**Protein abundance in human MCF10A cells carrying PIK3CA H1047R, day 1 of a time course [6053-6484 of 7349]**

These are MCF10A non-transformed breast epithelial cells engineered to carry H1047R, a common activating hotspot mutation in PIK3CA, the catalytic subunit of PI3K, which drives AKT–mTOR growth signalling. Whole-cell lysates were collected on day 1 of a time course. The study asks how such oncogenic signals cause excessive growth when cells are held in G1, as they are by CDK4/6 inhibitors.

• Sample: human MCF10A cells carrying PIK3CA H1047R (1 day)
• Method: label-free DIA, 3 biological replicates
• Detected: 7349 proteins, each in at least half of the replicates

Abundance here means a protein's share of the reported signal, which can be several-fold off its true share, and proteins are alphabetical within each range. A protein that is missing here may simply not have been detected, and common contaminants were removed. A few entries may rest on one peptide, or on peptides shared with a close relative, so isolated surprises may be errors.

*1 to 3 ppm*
• ABCA3 (Phospholipid-transporting ATPase ABCA3)
• ABHD6 (Monoacylglycerol lipase ABHD6)
• ACAD11 (Acyl-CoA dehydrogenase family member 11)
• ACBD7 (Acyl-CoA-binding domain-containing protein 7)
• ACTN3 (Alpha-actinin-3)
• ADARB1 (Double-stranded RNA-specific editase 1)
• ADGRG1 (Adhesion G-protein coupled receptor G1)
• AFM (Afamin)
• AGO1 (Protein argonaute-1)
• AGR2 (Anterior gradient protein 2 homolog)
• AHR (Aryl hydrocarbon receptor)
• ALG3 (Dol-P-Man:Man(5)GlcNAc(2)-PP-Dol alpha-1,3-mannosyltransferase)
• ALG6 (Dolichyl pyrophosphate Man9GlcNAc2 alpha-1,3-glucosyltransferase)
• ALG8 (Dolichyl pyrophosphate Glc1Man9GlcNAc2 alpha-1,3-glucosyltransferase)
• ALKBH2 (DNA oxidative demethylase ALKBH2)
• ANKRD22 (Ankyrin repeat domain-containing protein 22)
• AP1S2 (AP complex subunit sigma)
• AP3S2 (AP-3 complex subunit sigma-2)
• AREG (Amphiregulin)
• ARNT (Aryl hydrocarbon receptor nuclear translocator)
• ATRAID (All-trans retinoic acid-induced differentiation factor)
• AUH (Methylglutaconyl-CoA hydratase, mitochondrial)
• B4GALT3 (Beta-1,4-galactosyltransferase 3)
• BBLN (Bublin coiled-coil protein)
• BCAS1 (Breast carcinoma-amplified sequence 1)
• BCL7C (B-cell CLL/lymphoma 7 protein family member C)
• BMAL1 (Basic helix-loop-helix ARNT-like protein 1)
• BRD3 (Bromodomain-containing protein 3)
• C1GALT1 (Glycoprotein-N-acetylgalactosamine 3-beta-galactosyltransferase 1)
• C1orf198 (Uncharacterized protein C1orf198)
• C1QTNF6 (Complement C1q tumor necrosis factor-related protein 6)
• C2orf69 (Mitochondrial protein C2orf69)
• C5orf24 (UPF0461 protein C5orf24)
• C6orf89 (Bombesin receptor-activated protein C6orf89)
• CACTIN (Splicing factor Cactin)
• CAMK1 (Calcium/calmodulin-dependent protein kinase type 1)
• CASTOR2 (Cytosolic arginine sensor for mTORC1 subunit 2)
• CCNY (Cyclin-Y)
• CD58 (Lymphocyte function-associated antigen 3)
• CEP89 (Centrosomal protein of 89 kDa)
• CNEP1R1 (Nuclear envelope phosphatase-regulatory subunit 1)
• COX19 (Cytochrome c oxidase assembly protein COX19)
• CRTC2 (CREB-regulated transcription coactivator 2)
• CSNK1E (Casein kinase I isoform epsilon)
• CXADR (Coxsackievirus and adenovirus receptor)
• CYB561 (Transmembrane ascorbate-dependent reductase CYB561)
• CYSTM1 (Cysteine-rich and transmembrane domain-containing protein 1)
• DGKE (Diacylglycerol kinase epsilon)
• DHX34 (Probable ATP-dependent RNA helicase DHX34)
• DHX35 (Probable ATP-dependent RNA helicase DHX35)
• DMAC2 (Distal membrane-arm assembly complex protein 2)
• DTNBP1 (Dysbindin)
• DYNC2H1 (Cytoplasmic dynein 2 heavy chain 1)
• ECHDC3 (Enoyl-CoA hydratase domain-containing protein 3, mitochondrial)
• ECT2 (Protein ECT2)
• EEIG2 (EEIG family member 2)
• ELL (RNA polymerase II elongation factor ELL)
• EML1 (Echinoderm microtubule-associated protein-like 1)
• EPHX4 (Epoxide hydrolase 4)
• ERICH1 (Glutamate-rich protein 1)
• FAM241B (Protein FAM241B)
• FAM83D (Protein FAM83D)
• FAM8A1 (Protein FAM8A1)
• FBXO9 (F-box only protein 9)
• FEM1B (Protein fem-1 homolog B)
• FEZ2 (Fasciculation and elongation protein zeta-2)
• FGFBP1 (Fibroblast growth factor-binding protein 1)
• FITM2 (Acyl-coenzyme A diphosphatase FITM2)
• FRY (Protein furry homolog)
• FSAF1 (40S small subunit processome assembly factor 1)
• FUT1 (Galactoside alpha-(1,2)-fucosyltransferase 1)
• FXYD3 (FXYD domain-containing ion transport regulator 3)
• GAS2L1 (GAS2-like protein 1)
• GCAT (2-amino-3-ketobutyrate coenzyme A ligase, mitochondrial)
• GINS1 (DNA replication complex GINS protein PSF1)
• GRAMD1A (Protein Aster-A)
• GRPEL2 (GrpE protein homolog 2, mitochondrial)
• HABP4 (Intracellular hyaluronan-binding protein 4)
• HAUS8 (HAUS augmin-like complex subunit 8)
• HDDC3 (Guanosine-3',5'-bis(diphosphate) 3'-pyrophosphohydrolase MESH1)
• HERC1 (Probable E3 ubiquitin-protein ligase HERC1)
• HMG20B (SWI/SNF-related matrix-associated actin-dependent regulator of chromatin subfamily E member 1-related)
• HNMT (Histamine N-methyltransferase)
• HSD3B7 (3 beta-hydroxysteroid dehydrogenase type 7)
• IFIH1 (Interferon-induced helicase C domain-containing protein 1)
• IFNGR1 (Interferon gamma receptor 1)
• IFT46 (Intraflagellar transport protein 46 homolog)
• IFT74 (Intraflagellar transport protein 74 homolog)
• INO80C (INO80 complex subunit C)
• INO80E (INO80 complex subunit E)
• INPP5A (Inositol polyphosphate-5-phosphatase A)
• INTS15 (Integrator complex subunit 15)
• IRF5 (Interferon regulatory factor 5)
• ITM2C (Integral membrane protein 2C)
• JMJD4 (2-oxoglutarate and iron-dependent oxygenase JMJD4)
• JUND (Transcription factor JunD)
• KATNB1 (Katanin p80 WD40 repeat-containing subunit B1)
• KCTD15 (BTB/POZ domain-containing protein KCTD15)
• KCTD3 (BTB/POZ domain-containing protein KCTD3)
• KDELR1 (ER lumen protein-retaining receptor 1)
• KHK (Ketohexokinase)
• KLHDC2 (Kelch domain-containing protein 2)
• LAGE3 (EKC/KEOPS complex subunit LAGE3)
• LDAF1 (Lipid droplet assembly factor 1)
• LDAH (Lipid droplet-associated hydrolase)
• LETMD1 (LETM1 domain-containing protein 1)
• LTBP1 (Latent-transforming growth factor beta-binding protein 1)
• LY75 (Lymphocyte antigen 75)
• LYRM2 (LYR motif-containing protein 2)
• LZTR1 (Leucine-zipper-like transcriptional regulator 1)
• MACROD1 (ADP-ribose glycohydrolase MACROD1)
• MAGED1 (Melanoma-associated antigen D1)
• MAN2C1 (Alpha-mannosidase 2C1)
• MANEAL (Glycoprotein endo-alpha-1,2-mannosidase-like protein)
• MAPKBP1 (Mitogen-activated protein kinase-binding protein 1)
• MED19 (Mediator of RNA polymerase II transcription subunit 19)
• MED28 (Mediator of RNA polymerase II transcription subunit 28)
• MED9 (Mediator of RNA polymerase II transcription subunit 9)
• METTL17 (Ribosome assembly protein METTL17, mitochondrial)
• METTL8 (Methyltransferase-like protein)
• MEX3D (RNA-binding protein MEX3D)
• MIF4GD (MIF4G domain-containing protein)
• MON1B (Vacuolar fusion protein MON1 homolog B)
• MRFAP1L2 (MORF4 family associated protein 1 like 2)
• MSRB3 (Peptide-methionine (R)-S-oxide reductase)
• MT-CO1 (Cytochrome c oxidase subunit 1)
• MT-CYB (Cytochrome b)
• MTFR1 (Mitochondrial fission regulator 1)
• MTMR10 (Myotubularin-related protein 10)
• MTO1 (Protein MTO1 homolog, mitochondrial)
• MYH7 (Myosin-7)
• MYO1G (Unconventional myosin-Ig)
• NACC2 (Nucleus accumbens-associated protein 2)
• NCAM2 (Neural cell adhesion molecule 2)
• NDFIP1 (NEDD4 family-interacting protein 1)
• NDOR1 (NADPH-dependent diflavin oxidoreductase 1)
• NDUFAF5 (Arginine-hydroxylase NDUFAF5, mitochondrial)
• NEO1 (Neogenin)
• NFKBIA (NF-kappa-B inhibitor alpha)
• NFKBIE (NF-kappa-B inhibitor epsilon)
• NHEJ1 (Non-homologous end-joining factor 1)
• NR2F6 (Nuclear receptor subfamily 2 group F member 6)
• NRBF2 (Nuclear receptor-binding factor 2)
• NSMCE3 (Non-structural maintenance of chromosomes element 3 homolog)
• NSUN6 (tRNA (cytosine(72)-C(5))-methyltransferase NSUN6)
• NUDT14 (Uridine diphosphate glucose pyrophosphatase NUDT14)
• NUDT3 (Diphosphoinositol polyphosphate phosphohydrolase 1)
• NUDT4B (Diphosphoinositol polyphosphate phosphohydrolase NUDT4B)
• OARD1 (ADP-ribose glycohydrolase OARD1)
• OGFOD3 (2-oxoglutarate and iron-dependent oxygenase domain-containing protein 3)
• P3H3 (Prolyl 3-hydroxylase 3)
• PACSIN1 (Protein kinase C and casein kinase substrate in neurons protein 1)
• PAN3 (PAN2-PAN3 deadenylation complex subunit PAN3)
• PCDHB6 (Protocadherin beta-6)
• PCLAF (PCNA-associated factor)
• PDSS2 (All trans-polyprenyl-diphosphate synthase PDSS2)
• PET100 (Protein PET100 homolog, mitochondrial)
• PFN3 (Profilin-3)
• PHF3 (PHD finger protein 3)
• PHKA2 (Phosphorylase b kinase regulatory subunit alpha, liver isoform)
• PHYH (Phytanoyl-CoA dioxygenase, peroxisomal)
• PIAS1 (E3 SUMO-protein ligase PIAS1)
• PLPP6 (Polyisoprenoid diphosphate/phosphate phosphohydrolase PLPP6)
• PLXNB1 (Plexin-B1)
• POFUT2 (GDP-fucose protein O-fucosyltransferase 2)
• POGLUT2 (Protein O-glucosyltransferase 2)
• POPDC1-AS1 (Putative uncharacterized protein POPDC1-AS1)
• PPP4R3B (Serine/threonine-protein phosphatase 4 regulatory subunit 3B)
• PRAF2 (PRA1 family protein 2)
• PROM2 (Prominin-2)
• PTAR1 (Protein prenyltransferase alpha subunit repeat-containing protein 1)
• PTPN3 (Tyrosine-protein phosphatase non-receptor type 3)
• PTPRS (Receptor-type tyrosine-protein phosphatase S)
• PUS3 (tRNA pseudouridine(38/39) synthase)
• PWWP2A (PWWP domain-containing protein 2A)
• PXK (PX domain-containing protein kinase-like protein)
• R3HDM4 (R3H domain-containing protein 4)
• RAD1 (Cell cycle checkpoint protein RAD1)
• RASA3 (Ras GTPase-activating protein 3)
• RCE1 (CAAX prenyl protease 2)
• RELB (Transcription factor RelB)
• RFX5 (DNA-binding protein RFX5)
• RGP1 (RAB6A-GEF complex partner protein 2)
• RGS19 (Regulator of G-protein signaling 19)
• RGS20 (Regulator of G-protein signaling 20)
• RHOF (Rho-related GTP-binding protein RhoF)
• RNF170 (E3 ubiquitin-protein ligase RNF170)
• SAMD1 (Sterile alpha motif domain-containing protein 1)
• SAMD8 (Sphingomyelin synthase-related protein 1)
• SDHAF4 (Succinate dehydrogenase assembly factor 4, mitochondrial)
• SDR16C5 (Epidermal retinol dehydrogenase 2)
• SEPTIN5 (Septin-5)
• SERPINE2 (Glia-derived nexin)
• SFT2D2 (Vesicle transport protein SFT2B)
• SFXN2 (Sideroflexin-2)
• SGMS1 (Phosphatidylcholine:ceramide cholinephosphotransferase 1)
• SGSM3 (Small G protein signaling modulator 3)
• SH3YL1 (SH3 domain-containing YSC84-like protein 1)
• SHFL (Shiftless antiviral inhibitor of ribosomal frameshifting protein)
• SHROOM3 (Protein Shroom3)
• SIGIRR (Single Ig IL-1-related receptor)
• SIRT1 (NAD-dependent protein deacetylase sirtuin-1)
• SLC15A4 (Solute carrier family 15 member 4)
• SLC17A5 (Sialin)
• SLC18B1 (MFS-type transporter SLC18B1)
• SLC1A7 (Excitatory amino acid transporter 5)
• SLC25A21 (Mitochondrial 2-oxodicarboxylate carrier)
• SLC25A33 (Solute carrier family 25 member 33)
• SLC25A44 (Solute carrier family 25 member 44)
• SLC2A6 (Solute carrier family 2, facilitated glucose transporter member 6)
• SLC30A5 (Proton-coupled zinc antiporter SLC30A5)
• SLC31A1 (High affinity copper uptake protein 1)
• SLC35A3 (UDP-N-acetylglucosamine transporter)
• SLC35D1 (Nucleotide sugar transporter SLC35D1)
• SLC35F6 (Solute carrier family 35 member F6)
• SLC38A10 (Solute carrier family 38 member 10)
• SLC39A6 (Zinc transporter ZIP6)
• SLC49A4 (Solute carrier family 49 member 4)
• SLU7 (Pre-mRNA-splicing factor SLU7)
• SNX14 (Sorting nexin-14)
• SNX15 (Sorting nexin-15)
• SPC25 (Kinetochore protein Spc25)
• SPG11 (Spatacsin)
• SPIRE1 (Protein spire homolog 1)
• SPTY2D1 (Protein SPT2 homolog)
• STN1 (CST complex subunit STN1)
• SULF2 (Extracellular sulfatase Sulf-2)
• SYNJ2 (Synaptojanin-2)
• SYNJ2BP (Synaptojanin-2-binding protein)
• TAF1C (TATA box-binding protein-associated factor RNA polymerase I subunit C)
• TAF4 (Transcription initiation factor TFIID subunit 4)
• TARS3 (Threonine--tRNA ligase 2, cytoplasmic)
• TASOR2 (Protein TASOR 2)
• TAX1BP1 (Tax1-binding protein 1)
• TBC1D20 (TBC1 domain family member 20)
• TCTN3 (Tectonic-3)
• TLCD1 (TLC domain-containing protein 1)
• TMC8 (Transmembrane channel-like protein 8)
• TMCO3 (Transmembrane and coiled-coil domain-containing protein 3)
• TMEM132A (Transmembrane protein 132A)
• TMEM181 (Transmembrane protein 181)
• TMEM237 (Transmembrane protein 237)
• TMEM50B (Transmembrane protein 50B)
• TMEM59 (Transmembrane protein 59)
• TMEM63C (Osmosensitive cation channel TMEM63C)
• TMEM9 (Proton-transporting V-type ATPase complex assembly regulator TMEM9)
• TMEM9B (Transmembrane protein 9B)
• TMPPE (Transmembrane protein with metallophosphoesterase domain)
• TMUB2 (Transmembrane and ubiquitin-like domain-containing protein 2)
• TRPM7 (Transient receptor potential cation channel subfamily M member 7)
• TRPT1 (tRNA 2'-phosphotransferase 1)
• TRUB2 (Pseudouridylate synthase TRUB2, mitochondrial)
• TSC1 (Hamartin)
• TSPYL5 (Testis-specific Y-encoded-like protein 5)
• TTL (Tubulin--tyrosine ligase)
• TUBGCP6 (Gamma-tubulin complex component 6)
• TUSC1 (Tumor suppressor candidate gene 1 protein)
• TVP23B (Golgi apparatus membrane protein TVP23 homolog B)
• TYW1B/TYW1 (S-adenosyl-L-methionine-dependent tRNA 4-demethylwyosine synthase TYW1B)
• UBASH3B (Ubiquitin-associated and SH3 domain-containing protein B)
• UBE2V1 (Ubiquitin-conjugating enzyme E2 variant 1)
• UBTD2 (Ubiquitin domain-containing protein 2)
• UGT1A6 (UDP-glucuronosyltransferase 1A6)
• USP28 (Ubiquitin carboxyl-terminal hydrolase 28)
• USP38 (Ubiquitin carboxyl-terminal hydrolase 38)
• USP40 (Ubiquitin carboxyl-terminal hydrolase 40)
• UST (Uronyl 2-sulfotransferase)
• VPS13B (Intermembrane lipid transfer protein VPS13B)
• YPEL5 (Protein yippee-like 5)
• ZCCHC17 (Zinc finger CCHC domain-containing protein 17)
• ZDHHC20 (Palmitoyltransferase ZDHHC20)
• ZFAND2B (AN1-type zinc finger protein 2B)
• ZFYVE21 (Zinc finger FYVE domain-containing protein 21)
• ZHX3 (Zinc fingers and homeoboxes protein 3)
• ZMYM3 (Zinc finger MYM-type protein 3)
• ZNF316 (Zinc finger protein 316)
• ZNF330 (Zinc finger protein 330)
• ZNF574 (Zinc finger protein 574)
• ZNF668 (Zinc finger protein 668)
• ZNF787 (Zinc finger protein 787)
• ZWINT (Outer kinetochore KNL1 complex subunit ZWINT)

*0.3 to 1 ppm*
• ABCC2 (ATP-binding cassette sub-family C member 2)
• ALDH3B1 (Aldehyde dehydrogenase family 3 member B1)
• ALG10/ALG10B (Dol-P-Glc:Glc(2)Man(9)GlcNAc(2)-PP-Dol alpha-1,2-glucosyltransferase)
• ALKBH7 (Alpha-ketoglutarate-dependent dioxygenase alkB homolog 7, mitochondrial)
• ANKRD46 (Ankyrin repeat domain-containing protein 46)
• ANKRD54 (Ankyrin repeat domain-containing protein 54)
• AP5Z1 (AP-5 complex subunit zeta-1)
• APOE (Apolipoprotein E)
• ARB2A (Cotranscriptional regulator ARB2A)
• ARFRP1 (ADP-ribosylation factor-related protein 1)
• ARHGAP10 (Rho GTPase-activating protein 10)
• ARHGAP8 (Rho GTPase-activating protein 8)
• ARL6IP6 (ADP-ribosylation factor-like protein 6-interacting protein 6)
• ARLN (Sarcoplasmic/endoplasmic reticulum calcium ATPase regulator ARLN)
• ARRB2 (Beta-arrestin-2)
• ATF1 (Cyclic AMP-dependent transcription factor ATF-1)
• ATG13 (Autophagy-related protein 13)
• B4GALT4 (Beta-1,4-galactosyltransferase 4)
• BRD1 (Bromodomain-containing protein 1)
• BUB1 (Mitotic checkpoint serine/threonine-protein kinase BUB1)
• C19orf53 (Leydig cell tumor 10 kDa protein homolog)
• C1QTNF3 (Complement C1q tumor necrosis factor-related protein 3)
• CCNL1 (Cyclin-L1)
• CDCA2 (Cell division cycle-associated protein 2)
• CEBPZOS (Protein CEBPZOS)
• CENPV (Centromere protein V)
• CEP76 (Centrosomal protein of 76 kDa)
• CNNM3 (Metal transporter CNNM3)
• COX8A (Cytochrome c oxidase subunit 8A, mitochondrial)
• CST6 (Cystatin-M)
• DBNDD1 (Dysbindin domain-containing protein 1)
• DCAF16 (DDB1- and CUL4-associated factor 16)
• DGKQ (Diacylglycerol kinase theta)
• DHDDS (Dehydrodolichyl diphosphate synthase complex subunit DHDDS)
• DHRSX (Polyprenol dehydrogenase)
• DIPK2A (Divergent protein kinase domain 2A)
• DPAGT1 (UDP-N-acetylglucosamine--dolichyl-phosphate N-acetylglucosaminephosphotransferase)
• DPH6 (Diphthine--ammonia ligase)
• DTWD2 (tRNA-uridine aminocarboxypropyltransferase 2)
• DUSP22 (Dual specificity protein phosphatase 22)
• DVL3 (Segment polarity protein dishevelled homolog DVL-3)
• EBAG9 (Receptor-binding cancer antigen expressed on SiSo cells)
• ELOVL4 (Very long chain fatty acid elongase 4)
• EPM2A (Laforin, isoform 9)
• FAM110C (Protein FAM110C)
• FAM210B (Protein FAM210B, mitochondrial)
• FBXL15 (F-box/LRR-repeat protein 15)
• FBXO45 (F-box/SPRY domain-containing protein 1)
• FBXW8 (F-box/WD repeat-containing protein 8)
• FHIP2B (FHF complex subunit HOOK-interacting protein 2B)
• GALNT10 (Polypeptide N-acetylgalactosaminyltransferase 10)
• GDA (Guanine deaminase)
• GJB3 (Gap junction beta-3 protein)
• GMEB2 (Glucocorticoid modulatory element-binding protein 2)
• GRB7 (Growth factor receptor-bound protein 7)
• H1-0 (Histone H1.0)
• HAUS2 (HAUS augmin-like complex subunit 2)
• HECTD4 (Probable E3 ubiquitin-protein ligase HECTD4)
• HMSD (Serpin-like protein HMSD)
• HSCB (Iron-sulfur cluster co-chaperone protein HscB)
• HSP90AA4P (Putative heat shock protein HSP 90-alpha A4)
• IFRD1 (Interferon-related developmental regulator 1)
• IQSEC1 (IQ motif and SEC7 domain-containing protein 1)
• ITGB2 (Integrin beta)
• ITPRIPL2 (Inositol 1,4,5-trisphosphate receptor-interacting protein-like 2)
• KCNAB2 (Voltage-gated potassium channel subunit beta-2)
• KHDC4 (KH homology domain-containing protein 4)
• LACC1 (Purine nucleoside phosphorylase LACC1)
• LIN54 (Protein lin-54 homolog)
• LMBR1 (Limb region 1 protein homolog)
• LRP1 (Prolow-density lipoprotein receptor-related protein 1)
• LUM (Lumican)
• MAGI1 (Membrane-associated guanylate kinase, WW and PDZ domain-containing protein 1)
• MAP3K11 (Mitogen-activated protein kinase kinase kinase 11)
• MFSD1 (Lysosomal dipeptide transporter MFSD1)
• MIGA1 (Mitoguardin 1)
• MINDY1 (Ubiquitin carboxyl-terminal hydrolase MINDY-1)
• MTFR1L (Mitochondrial fission regulator 1-like)
• N4BP1 (NEDD4-binding protein 1)
• NANP (N-acylneuraminate-9-phosphatase)
• NBPF19/NBPF12/NBPF11 (NBPF family member NBPF19)
• NCCRP1 (F-box only protein 50)
• NCOA6 (Nuclear receptor coactivator 6)
• NDEL1 (Nuclear distribution protein nudE-like 1)
• NRM (Nurim)
• NTAN1 (Protein N-terminal asparagine amidohydrolase)
• OFD1 (Centriole and centriolar satellite protein OFD1)
• OGFRL1 (Opioid growth factor receptor-like protein 1)
• OSBPL6 (Oxysterol-binding protein-related protein 6)
• PARS2 (Probable proline--tRNA ligase, mitochondrial)
• PEG10 (Retrotransposon-derived protein PEG10)
• PLAU (Urokinase-type plasminogen activator)
• PLPP2 (Phospholipid phosphatase 2)
• PRKAB2 (5'-AMP-activated protein kinase subunit beta-2)
• PRR12 (Proline-rich protein 12)
• PTTG1IP (Pituitary tumor-transforming gene 1 protein-interacting protein)
• PYGO2 (Pygopus homolog 2)
• RAB7B (Ras-related protein Rab-7b)
• RAC3 (Ras-related C3 botulinum toxin substrate 3)
• RBFA (Putative ribosome-binding factor A, mitochondrial)
• RBKS (Ribokinase)
• RC3H1 (Roquin-1)
• RETREG1 (Reticulophagy regulator 1)
• RNF185 (E3 ubiquitin-protein ligase RNF185)
• SELENOM (Selenoprotein M)
• SELENOW (Selenoprotein W)
• SERPINI1 (Neuroserpin)
• SH3TC2 (SH3 domain and tetratricopeptide repeat-containing protein 2)
• SHCBP1 (SHC SH2 domain-binding protein 1)
• SKA3 (Spindle and kinetochore-associated protein 3)
• SLC25A30 (Kidney mitochondrial carrier protein 1)
• SLC2A9 (Solute carrier family 2, facilitated glucose transporter member 9)
• SLC39A11 (Zinc transporter ZIP11)
• SLC39A7 (Zinc transporter SLC39A7)
• SLC67A1 (Solute carrier family 67 member A1)
• SLC7A6OS (Probable RNA polymerase II nuclear localization protein SLC7A6OS)
• SPDL1 (Protein Spindly)
• SPPL2B (Signal peptide peptidase-like 2B)
• STARD4 (StAR-related lipid transfer protein 4)
• SUPT3H (Transcription initiation protein SPT3 homolog)
• TAF5 (Transcription initiation factor TFIID subunit 5)
• TBC1D13 (TBC1 domain family member 13)
• TFCP2L1 (Transcription factor CP2-like protein 1)
• TGFB1I1 (Transforming growth factor beta-1-induced transcript 1 protein)
• TMEM120A (Transmembrane protein 120A)
• TMEM131 (Transmembrane protein 131)
• TMEM177 (Transmembrane protein 177)
• TMEM30B (Cell cycle control protein 50B)
• TMEM62 (Transmembrane protein 62)
• TNIK (TRAF2 and NCK-interacting protein kinase)
• TOMM5 (Mitochondrial import receptor subunit TOM5 homolog)
• TRAPPC14 (Trafficking protein particle complex subunit 14)
• TRIM41 (E3 ubiquitin-protein ligase TRIM41)
• TRIM7 (E3 ubiquitin-protein ligase TRIM7)
• TSEN2 (tRNA-splicing endonuclease subunit Sen2)
• TTC13 (Tetratricopeptide repeat protein 13)
• TYMS (Thymidylate synthase)
• TYW5 (tRNA wybutosine-synthesizing protein 5)
• UPF3A (Regulator of nonsense transcripts 3A)
• UPP2 (Uridine phosphorylase 2)
• UQCC5 (Ubiquinol-cytochrome c reductase complex assembly factor 5)
• WASHC2C (WASH complex subunit 2C)
• WWP1 (NEDD4-like E3 ubiquitin-protein ligase WWP1)
• WWP2 (NEDD4-like E3 ubiquitin-protein ligase WWP2)
• YEATS2 (YEATS domain-containing protein 2)
• ZC2HC1A (Zinc finger C2HC domain-containing protein 1A)
• ZCCHC9 (Zinc finger CCHC domain-containing protein 9)
• ZFAND6 (AN1-type zinc finger protein 6)
• ZNF428 (Zinc finger protein 428)
• ZNF592 (Zinc finger protein 592)
• ZNF830 (Zinc finger protein 830)